## Uncharacterized protein (DCPS), Cavia porcellus [H0VQU5]

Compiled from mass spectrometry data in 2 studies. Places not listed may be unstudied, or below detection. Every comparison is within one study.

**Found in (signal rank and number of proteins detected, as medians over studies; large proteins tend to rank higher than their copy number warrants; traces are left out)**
* retina | #1500 of 6600 (1 study)
* cochlea | #860 of 1300 (1 study)
* choroid | #2100 of 6700 (1 study)
* sclera | #2000 of 6100 (1 study)